CPNE8 – Copine 8 in Equus caballus [F6TDX5]

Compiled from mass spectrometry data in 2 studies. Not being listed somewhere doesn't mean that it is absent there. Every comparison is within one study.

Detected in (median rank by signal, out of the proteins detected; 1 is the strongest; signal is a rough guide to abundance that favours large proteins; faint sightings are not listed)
* articular cartilage	#600 of 3000 (1 study)
* deep digital flexor tendon	#2000 of 3900 (1 study)
* superficial digital flexor tendon	#2400 of 4600 (1 study)
* common digital extensor tendon	#2400 of 3800 (1 study)